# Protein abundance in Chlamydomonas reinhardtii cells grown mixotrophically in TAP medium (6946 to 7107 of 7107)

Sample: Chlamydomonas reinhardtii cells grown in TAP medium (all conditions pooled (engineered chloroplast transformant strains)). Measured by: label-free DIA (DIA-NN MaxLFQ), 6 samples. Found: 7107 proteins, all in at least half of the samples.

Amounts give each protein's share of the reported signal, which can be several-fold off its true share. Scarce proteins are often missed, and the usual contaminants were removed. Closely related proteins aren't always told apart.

{"gene": "CHLRE_12g554350v5", "protein_name": "Uncharacterized protein", "share (ppm)": 0.85, "seen_in": "4/6"}
{"gene": "CHLRE_06g250850v5", "protein_name": "DNA mismatch repair proteins mutS family domain-containing protein", "share (ppm)": 0.85, "seen_in": "6/6"}
{"gene": "CHLRE_10g422900v5", "protein_name": "Protein kinase domain-containing protein", "share (ppm)": 0.85, "seen_in": "6/6"}
{"gene": "CHLRE_01g047650v5", "protein_name": "F-box domain-containing protein", "share (ppm)": 0.84, "seen_in": "5/6"}
{"gene": "CHLRE_02g088050v5", "protein_name": "Uncharacterized protein", "share (ppm)": 0.84, "seen_in": "5/6"}
{"gene": "CHLRE_03g192201v5", "protein_name": "Pherophorin domain-containing protein", "share (ppm)": 0.84, "seen_in": "3/6"}
{"gene": "CHLRE_05g238687v5", "protein_name": "Pherophorin domain-containing protein", "share (ppm)": 0.83, "seen_in": "4/6"}
{"gene": "CHLRE_07g337100v5", "protein_name": "Uncharacterized protein", "share (ppm)": 0.82, "seen_in": "5/6"}
{"gene": "CHLRE_12g521400v5", "protein_name": "CobB/CobQ-like glutamine amidotransferase domain-containing protein", "share (ppm)": 0.82, "seen_in": "5/6"}
{"gene": "CHLRE_17g736750v5", "protein_name": "Uncharacterized protein", "share (ppm)": 0.81, "seen_in": "6/6"}
{"gene": "CHLRE_11g467658v5", "protein_name": "Uncharacterized protein", "share (ppm)": 0.81, "seen_in": "5/6"}
{"gene": "CHLRE_17g704150v5", "protein_name": "glycerophosphodiester phosphodiesterase", "share (ppm)": 0.81, "seen_in": "4/6"}
{"gene": "CHLRE_16g648400v5", "protein_name": "Flagellar associated protein", "share (ppm)": 0.8, "seen_in": "6/6"}
{"gene": "CHLRE_02g095800v5", "protein_name": "Transcription initiation factor TFIID component TAF4 C-terminal domain-containing protein", "share (ppm)": 0.8, "seen_in": "6/6"}
{"gene": "CHLRE_06g278139v5", "protein_name": "Uncharacterized protein", "share (ppm)": 0.79, "seen_in": "5/6"}
{"gene": "CHLRE_12g500250v5", "protein_name": "Uncharacterized protein", "share (ppm)": 0.79, "seen_in": "6/6"}
{"gene": "CHLRE_17g741300v5", "protein_name": "Singlet oxygen acclimation knocked-out1", "share (ppm)": 0.78, "seen_in": "5/6"}
{"gene": "CHLRE_16g694900v5", "protein_name": "Uncharacterized protein", "share (ppm)": 0.78, "seen_in": "6/6"}
{"gene": "CHLRE_07g345200v5", "protein_name": "Ppx/GppA phosphatase N-terminal domain-containing protein", "share (ppm)": 0.77, "seen_in": "5/6"}
{"gene": "CHLRE_06g300250v5", "protein_name": "Tubulin--tyrosine ligase-like protein 9", "share (ppm)": 0.77, "seen_in": "6/6"}
{"gene": "CHLRE_10g433800v5", "protein_name": "Uncharacterized protein", "share (ppm)": 0.76, "seen_in": "3/6"}
{"gene": "CHLRE_04g230536v5", "protein_name": "SRCR domain-containing protein", "share (ppm)": 0.76, "seen_in": "6/6"}
{"gene": "CHLRE_12g522500v5", "protein_name": "Uncharacterized protein", "share (ppm)": 0.76, "seen_in": "4/6"}
{"gene": "CHLRE_17g728250v5", "protein_name": "Peroxin/Ferlin domain-containing protein", "share (ppm)": 0.76, "seen_in": "6/6"}
{"gene": "CHLRE_04g212700v5", "protein_name": "SBP-type domain-containing protein", "share (ppm)": 0.76, "seen_in": "6/6"}
{"gene": "CHLRE_01g003532v5", "protein_name": "Uncharacterized protein", "share (ppm)": 0.76, "seen_in": "5/6"}
{"gene": "CHLRE_02g084850v5", "protein_name": "F-box domain-containing protein", "share (ppm)": 0.75, "seen_in": "6/6"}
{"gene": "CHLRE_15g635000v5", "protein_name": "Guanylate cyclase domain-containing protein", "share (ppm)": 0.75, "seen_in": "6/6"}
{"gene": "CHLRE_10g427750v5", "protein_name": "Kinesin-like protein", "share (ppm)": 0.75, "seen_in": "6/6"}
{"gene": "CHLRE_12g537850v5", "protein_name": "CCB2", "share (ppm)": 0.75, "seen_in": "4/6"}
{"gene": "CHLRE_03g146627v5", "protein_name": "GS catalytic domain-containing protein", "share (ppm)": 0.75, "seen_in": "5/6"}
{"gene": "CHLRE_16g695350v5", "protein_name": "Myb-like domain-containing protein", "share (ppm)": 0.75, "seen_in": "6/6"}
{"gene": "CHLRE_08g359800v5", "protein_name": "Spindle and kinetochore-associated protein 3", "share (ppm)": 0.75, "seen_in": "6/6"}
{"gene": "CHLRE_01g052200v5", "protein_name": "RRM domain-containing protein", "share (ppm)": 0.74, "seen_in": "4/6"}
{"gene": "CHLRE_02g145600v5", "protein_name": "Guanylate cyclase domain-containing protein", "share (ppm)": 0.74, "seen_in": "6/6"}
{"gene": "CHLRE_02g098900v5", "protein_name": "Uncharacterized protein", "share (ppm)": 0.74, "seen_in": "6/6"}
{"gene": "CHLRE_01g051700v5", "protein_name": "RING-type domain-containing protein", "share (ppm)": 0.74, "seen_in": "6/6"}
{"gene": "CHLRE_12g512500v5", "protein_name": "Chromosome segregation in meiosis protein 3 domain-containing protein", "share (ppm)": 0.74, "seen_in": "5/6"}
{"gene": "CHLRE_07g354000v5", "protein_name": "Uncharacterized protein", "share (ppm)": 0.73, "seen_in": "6/6"}
{"gene": "CHLRE_06g289200v5", "protein_name": "Guanylate cyclase domain-containing protein", "share (ppm)": 0.73, "seen_in": "6/6"}
{"gene": "CHLRE_13g592300v5", "protein_name": "DUS-like FMN-binding domain-containing protein", "share (ppm)": 0.73, "seen_in": "6/6"}
{"gene": "CHLRE_12g550250v5", "protein_name": "CRC domain-containing protein", "share (ppm)": 0.73, "seen_in": "5/6"}
{"gene": "CHLRE_06g310250v5", "protein_name": "Uncharacterized protein", "share (ppm)": 0.72, "seen_in": "3/6"}
{"gene": "CHLRE_07g320250v5", "protein_name": "Uncharacterized protein", "share (ppm)": 0.72, "seen_in": "3/6"}
{"gene": "CHLRE_01g010150v5", "protein_name": "Uncharacterized protein", "share (ppm)": 0.72, "seen_in": "6/6"}
{"gene": "CHLRE_04g228350v5", "protein_name": "Dihydrolipoamide acetyltransferase component of pyruvate dehydrogenase complex", "share (ppm)": 0.72, "seen_in": "4/6"}
{"gene": "LF3", "protein_name": "Long flagella", "share (ppm)": 0.72, "seen_in": "6/6"}
{"gene": "CHLRE_09g396950v5", "protein_name": "Major facilitator superfamily (MFS) profile domain-containing protein", "share (ppm)": 0.71, "seen_in": "6/6"}
{"gene": "CHLRE_11g467706v5", "protein_name": "Histone deacetylase domain-containing protein", "share (ppm)": 0.71, "seen_in": "4/6"}
{"gene": "CHLRE_11g468380v5", "protein_name": "GATA-type domain-containing protein", "share (ppm)": 0.71, "seen_in": "6/6"}
{"gene": "CHLRE_04g219350v5", "protein_name": "Glycerophosphodiester phosphodiesterase", "share (ppm)": 0.69, "seen_in": "5/6"}
{"gene": "CHLRE_01g049826v5", "protein_name": "Pherophorin domain-containing protein", "share (ppm)": 0.69, "seen_in": "6/6"}
{"gene": "CHLRE_07g315600v5", "protein_name": "F-box domain-containing protein", "share (ppm)": 0.69, "seen_in": "6/6"}
{"gene": "CHLRE_12g520173v5", "protein_name": "DNA2/NAM7 helicase-like C-terminal domain-containing protein", "share (ppm)": 0.68, "seen_in": "6/6"}
{"gene": "CHLRE_01g008150v5", "protein_name": "mitogen-activated protein kinase", "share (ppm)": 0.68, "seen_in": "6/6"}
{"gene": "CHLRE_10g453728v5", "protein_name": "Uncharacterized protein", "share (ppm)": 0.67, "seen_in": "5/6"}
{"gene": "CHLRE_09g402108v5", "protein_name": "Piezo non-specific cation channel R-Ras-binding domain-containing protein", "share (ppm)": 0.67, "seen_in": "5/6"}
{"gene": "CHLRE_10g459050v5", "protein_name": "Prolyl endopeptidase-like", "share (ppm)": 0.67, "seen_in": "6/6"}
{"gene": "CHLRE_01g036800v5", "protein_name": "Kinesin-like protein", "share (ppm)": 0.67, "seen_in": "5/6"}
{"gene": "CHLRE_10g454900v5", "protein_name": "PDEase domain-containing protein", "share (ppm)": 0.66, "seen_in": "4/6"}
{"gene": "CHLRE_16g676300v5", "protein_name": "Protein kinase domain-containing protein", "share (ppm)": 0.66, "seen_in": "6/6"}
{"gene": "CHLRE_06g278258v5", "protein_name": "Uncharacterized protein", "share (ppm)": 0.65, "seen_in": "6/6"}
{"gene": "CHLRE_17g736400v5", "protein_name": "SCD domain-containing protein", "share (ppm)": 0.65, "seen_in": "4/6"}
{"gene": "CHLRE_06g287050v5", "protein_name": "Uncharacterized protein", "share (ppm)": 0.64, "seen_in": "4/6"}
{"gene": "CHLRE_09g396994v5", "protein_name": "Cytochrome P450, CYP711 clan", "share (ppm)": 0.64, "seen_in": "5/6"}
{"gene": "CHLRE_01g035500v5", "protein_name": "Phosphatidylinositol 3-kinase", "share (ppm)": 0.64, "seen_in": "5/6"}
{"gene": "CHLRE_02g114050v5", "protein_name": "GYF domain-containing protein", "share (ppm)": 0.64, "seen_in": "5/6"}
{"gene": "CHLRE_07g350050v5", "protein_name": "Wax synthase domain-containing protein", "share (ppm)": 0.63, "seen_in": "4/6"}
{"gene": "HAP3", "protein_name": "CCAAT-box binding factor HAP3-like protein", "share (ppm)": 0.62, "seen_in": "5/6"}
{"gene": "CHLRE_13g575650v5", "protein_name": "Protein kinase domain-containing protein", "share (ppm)": 0.61, "seen_in": "6/6"}
{"gene": "CHLRE_12g535050v5", "protein_name": "Guanylate cyclase domain-containing protein", "share (ppm)": 0.61, "seen_in": "6/6"}
{"gene": "CHLRE_11g483100v5", "protein_name": "Protein kinase domain-containing protein", "share (ppm)": 0.61, "seen_in": "4/6"}
{"gene": "CHLRE_02g095045v5", "protein_name": "PHD-type domain-containing protein", "share (ppm)": 0.61, "seen_in": "6/6"}
{"gene": "CHLRE_06g305251v5", "protein_name": "Uncharacterized protein", "share (ppm)": 0.61, "seen_in": "6/6"}
{"gene": "CHLRE_13g565700v5", "protein_name": "YqaJ viral recombinase domain-containing protein", "share (ppm)": 0.61, "seen_in": "5/6"}
{"gene": "CHLRE_11g481104v5", "protein_name": "Protein kinase domain-containing protein", "share (ppm)": 0.59, "seen_in": "6/6"}
{"gene": "CHLRE_12g514650v5", "protein_name": "non-specific serine/threonine protein kinase", "share (ppm)": 0.59, "seen_in": "3/6"}
{"gene": "CHLRE_17g725500v5", "protein_name": "Uncharacterized protein", "share (ppm)": 0.59, "seen_in": "5/6"}
{"gene": "CHLRE_06g286500v5", "protein_name": "Uncharacterized protein", "share (ppm)": 0.59, "seen_in": "6/6"}
{"gene": "CHLRE_06g258200v5", "protein_name": "PHD-type domain-containing protein", "share (ppm)": 0.58, "seen_in": "5/6"}
{"gene": "CHLRE_03g172350v5", "protein_name": "Uncharacterized protein", "share (ppm)": 0.58, "seen_in": "4/6"}
{"gene": "CHLRE_01g037900v5", "protein_name": "Helicase C-terminal domain-containing protein", "share (ppm)": 0.58, "seen_in": "6/6"}
{"gene": "CHLRE_10g465750v5", "protein_name": "AAA+ ATPase domain-containing protein", "share (ppm)": 0.55, "seen_in": "5/6"}
{"gene": "CHLRE_10g439800v5", "protein_name": "F-box domain-containing protein", "share (ppm)": 0.55, "seen_in": "5/6"}
{"gene": "CHLRE_10g437800v5", "protein_name": "Guanylate cyclase domain-containing protein", "share (ppm)": 0.55, "seen_in": "5/6"}
{"gene": "CHLRE_06g307100v5", "protein_name": "LysM domain-containing protein", "share (ppm)": 0.54, "seen_in": "5/6"}
{"gene": "CHLRE_10g464850v5", "protein_name": "peptide-methionine (S)-S-oxide reductase", "share (ppm)": 0.54, "seen_in": "6/6"}
{"gene": "CHLRE_03g153150v5", "protein_name": "Protein kinase domain-containing protein", "share (ppm)": 0.54, "seen_in": "6/6"}
{"gene": "CHLRE_07g318209v5", "protein_name": "SET domain-containing protein", "share (ppm)": 0.53, "seen_in": "5/6"}
{"gene": "CHLRE_12g512450v5", "protein_name": "Uncharacterized protein", "share (ppm)": 0.53, "seen_in": "6/6"}
{"gene": "RAD51C", "protein_name": "DNA repair protein RAD51 homolog 3", "share (ppm)": 0.52, "seen_in": "4/6"}
{"gene": "CHLRE_03g207600v5", "protein_name": "SnoaL-like domain-containing protein", "share (ppm)": 0.52, "seen_in": "5/6"}
{"gene": "CHLRE_16g654800v5", "protein_name": "Uncharacterized protein", "share (ppm)": 0.52, "seen_in": "6/6"}
{"gene": "CHLRE_03g202449v5", "protein_name": "C2 domain-containing protein", "share (ppm)": 0.52, "seen_in": "6/6"}
{"gene": "CHLRE_13g592250v5", "protein_name": "Uncharacterized protein", "share (ppm)": 0.51, "seen_in": "6/6"}
{"gene": "CHLRE_02g093975v5", "protein_name": "U2 snRNP auxiliary factor large subunit", "share (ppm)": 0.51, "seen_in": "4/6"}
{"gene": "CHLRE_08g377300v5", "protein_name": "Diacylglycerol O-acyltransferase", "share (ppm)": 0.51, "seen_in": "4/6"}
{"gene": "CHLRE_13g586400v5", "protein_name": "Isopenicillin N synthase-like Fe(2+) 2OG dioxygenase domain-containing protein", "share (ppm)": 0.5, "seen_in": "6/6"}
{"gene": "CHLRE_06g277400v5", "protein_name": "F-box domain-containing protein", "share (ppm)": 0.5, "seen_in": "3/6"}
{"gene": "CHLRE_16g677650v5", "protein_name": "Uncharacterized protein", "share (ppm)": 0.5, "seen_in": "6/6"}
{"gene": "CHLRE_10g430250v5", "protein_name": "EGF-like domain-containing protein", "share (ppm)": 0.49, "seen_in": "6/6"}
{"gene": "CHLRE_12g537500v5", "protein_name": "SAC domain-containing protein", "share (ppm)": 0.49, "seen_in": "6/6"}
{"gene": "CHLRE_10g430350v5", "protein_name": "Uncharacterized protein", "share (ppm)": 0.48, "seen_in": "6/6"}
{"gene": "CHLRE_03g171751v5", "protein_name": "CNNM transmembrane domain-containing protein", "share (ppm)": 0.48, "seen_in": "5/6"}
{"gene": "NSG13", "protein_name": "NSG13 protein", "share (ppm)": 0.48, "seen_in": "4/6"}
{"gene": "CHLRE_03g174250v5", "protein_name": "Leucine-rich repeat-containing protein 51", "share (ppm)": 0.48, "seen_in": "6/6"}
{"gene": "CHLRE_10g432150v5", "protein_name": "Protein kinase domain-containing protein", "share (ppm)": 0.48, "seen_in": "6/6"}
{"gene": "CHLRE_14g633904v5", "protein_name": "Uncharacterized protein", "share (ppm)": 0.47, "seen_in": "4/6"}
{"gene": "CHLRE_02g144700v5", "protein_name": "Phosphate transporter", "share (ppm)": 0.47, "seen_in": "5/6"}
{"gene": "CHLRE_03g146607v5", "protein_name": "AB hydrolase-1 domain-containing protein", "share (ppm)": 0.46, "seen_in": "6/6"}
{"gene": "CHLRE_12g500900v5", "protein_name": "SAP domain-containing protein", "share (ppm)": 0.46, "seen_in": "3/6"}
{"gene": "CHLRE_12g548201v5", "protein_name": "TAZ-type domain-containing protein", "share (ppm)": 0.46, "seen_in": "6/6"}
{"gene": "CHLRE_06g278173v5", "protein_name": "RAP domain-containing protein", "share (ppm)": 0.45, "seen_in": "3/6"}
{"gene": "TBC2", "protein_name": "Tbc2 translation factor, chloroplastic", "share (ppm)": 0.45, "seen_in": "4/6"}
{"gene": "CHLRE_12g560250v5", "protein_name": "Uncharacterized protein", "share (ppm)": 0.45, "seen_in": "6/6"}
{"gene": "CHLRE_06g278271v5", "protein_name": "Uncharacterized protein", "share (ppm)": 0.44, "seen_in": "5/6"}
{"gene": "CHLRE_09g392729v5", "protein_name": "Methionyl-tRNA formyltransferase, mitochondrial", "share (ppm)": 0.44, "seen_in": "6/6"}
{"gene": "CHLRE_01g000100v5", "protein_name": "Uncharacterized protein", "share (ppm)": 0.44, "seen_in": "6/6"}
{"gene": "CHLRE_16g695650v5", "protein_name": "Uncharacterized protein", "share (ppm)": 0.43, "seen_in": "4/6"}
{"gene": "CHLRE_01g018900v5", "protein_name": "RING-type domain-containing protein", "share (ppm)": 0.42, "seen_in": "3/6"}
{"gene": "CHLRE_02g099601v5", "protein_name": "Uncharacterized protein", "share (ppm)": 0.41, "seen_in": "4/6"}
{"gene": "CHLRE_12g512650v5", "protein_name": "Uncharacterized protein", "share (ppm)": 0.41, "seen_in": "5/6"}
{"gene": "CHLRE_06g278700v5", "protein_name": "Uncharacterized protein", "share (ppm)": 0.4, "seen_in": "6/6"}
{"gene": "cox3", "protein_name": "Cytochrome c oxidase subunit 3", "share (ppm)": 0.4, "seen_in": "3/6"}
{"gene": "CHLRE_02g109250v5", "protein_name": "Radical SAM core domain-containing protein", "share (ppm)": 0.4, "seen_in": "4/6"}
{"gene": "CHLRE_01g027600v5", "protein_name": "Uncharacterized protein", "share (ppm)": 0.39, "seen_in": "4/6"}
{"gene": "CHLRE_11g479300v5", "protein_name": "SNF2 super family", "share (ppm)": 0.38, "seen_in": "6/6"}
{"gene": "CHLRE_03g148800v5", "protein_name": "O-methyltransferase domain-containing protein", "share (ppm)": 0.38, "seen_in": "4/6"}
{"gene": "CHLRE_17g703450v5", "protein_name": "Uncharacterized protein", "share (ppm)": 0.37, "seen_in": "5/6"}
{"gene": "CHLRE_06g251000v5", "protein_name": "Uncharacterized protein", "share (ppm)": 0.37, "seen_in": "5/6"}
{"gene": "CHLRE_17g747397v5", "protein_name": "Protein kinase domain-containing protein", "share (ppm)": 0.37, "seen_in": "4/6"}
{"gene": "CHLRE_09g391578v5", "protein_name": "Sucrose phosphatase-like domain-containing protein", "share (ppm)": 0.37, "seen_in": "6/6"}
{"gene": "CHLRE_09g387850v5", "protein_name": "RWP-RK domain-containing protein", "share (ppm)": 0.37, "seen_in": "4/6"}
{"gene": "CHLRE_13g583972v5", "protein_name": "Uncharacterized protein", "share (ppm)": 0.34, "seen_in": "6/6"}
{"gene": "CHLRE_09g386250v5", "protein_name": "Methyltransferase domain-containing protein", "share (ppm)": 0.34, "seen_in": "3/6"}
{"gene": "CHLRE_03g173900v5", "protein_name": "RING-type E3 ubiquitin transferase", "share (ppm)": 0.33, "seen_in": "3/6"}
{"gene": "CHLRE_09g395917v5", "protein_name": "N-acetyltransferase domain-containing protein", "share (ppm)": 0.32, "seen_in": "5/6"}
{"gene": "CHLRE_17g731800v5", "protein_name": "Kazal-like domain-containing protein", "share (ppm)": 0.32, "seen_in": "6/6"}
{"gene": "CHLRE_17g745397v5", "protein_name": "Uncharacterized protein", "share (ppm)": 0.31, "seen_in": "5/6"}
{"gene": "CHLRE_13g582112v5", "protein_name": "Flagellar associated protein", "share (ppm)": 0.31, "seen_in": "4/6"}
{"gene": "CHLRE_04g223750v5", "protein_name": "Nuclease associated modular domain-containing protein", "share (ppm)": 0.29, "seen_in": "4/6"}
{"gene": "CHLRE_12g505150v5", "protein_name": "Tbc2 translation factor, chloroplastic", "share (ppm)": 0.29, "seen_in": "3/6"}
{"gene": "CHLRE_12g497400v5", "protein_name": "Uncharacterized protein", "share (ppm)": 0.29, "seen_in": "3/6"}
{"gene": "CHLRE_04g228750v5", "protein_name": "Uncharacterized protein", "share (ppm)": 0.28, "seen_in": "4/6"}
{"gene": "CHLRE_02g119800v5", "protein_name": "E3 ubiquitin-protein ligase CHFR", "share (ppm)": 0.28, "seen_in": "6/6"}
{"gene": "CHLRE_05g235700v5", "protein_name": "Saposin B-type domain-containing protein", "share (ppm)": 0.27, "seen_in": "5/6"}
{"gene": "CHLRE_02g144251v5", "protein_name": "Nucleotide-diphospho-sugar transferase domain-containing protein", "share (ppm)": 0.25, "seen_in": "4/6"}
{"gene": "CHLRE_11g480000v5", "protein_name": "CUE domain-containing protein", "share (ppm)": 0.25, "seen_in": "4/6"}
{"gene": "DRC6", "protein_name": "Dynein regulatory complex subunit 6", "share (ppm)": 0.25, "seen_in": "3/6"}
{"gene": "CHLRE_12g557000v5", "protein_name": "Ubiquitin-like protein ATG12", "share (ppm)": 0.24, "seen_in": "3/6"}
{"gene": "CHLRE_06g249150v5", "protein_name": "mitogen-activated protein kinase kinase", "share (ppm)": 0.24, "seen_in": "4/6"}
{"gene": "CHLRE_05g236000v5", "protein_name": "Protein kinase domain-containing protein", "share (ppm)": 0.24, "seen_in": "3/6"}
{"gene": "CHLRE_15g639050v5", "protein_name": "phytol kinase", "share (ppm)": 0.23, "seen_in": "4/6"}
{"gene": "CHLRE_17g744997v5", "protein_name": "FAD-dependent oxidoreductase 2 FAD binding domain-containing protein", "share (ppm)": 0.22, "seen_in": "4/6"}
{"gene": "CHLRE_03g177550v5", "protein_name": "Uncharacterized protein", "share (ppm)": 0.2, "seen_in": "3/6"}
{"gene": "CHLRE_08g382560v5", "protein_name": "EGF-like domain-containing protein", "share (ppm)": 0.19, "seen_in": "4/6"}
{"gene": "CHLRE_03g201700v5", "protein_name": "Homologous recombination OB-fold protein OB-fold domain-containing protein", "share (ppm)": 0.19, "seen_in": "4/6"}
{"gene": "CHLRE_13g605900v5", "protein_name": "RAP domain-containing protein", "share (ppm)": 0.18, "seen_in": "4/6"}
{"gene": "CHLRE_07g333500v5", "protein_name": "Uncharacterized protein", "share (ppm)": 0.18, "seen_in": "3/6"}
{"gene": "CHLRE_12g505000v5", "protein_name": "F-box domain-containing protein", "share (ppm)": 0.16, "seen_in": "4/6"}
{"gene": "CHLRE_13g583050v5", "protein_name": "Rieske domain-containing protein", "share (ppm)": 0.13, "seen_in": "4/6"}
{"gene": "CHLRE_02g119651v5", "protein_name": "Prolyl 4-hydroxylase alpha subunit domain-containing protein", "share (ppm)": 0.11, "seen_in": "4/6"}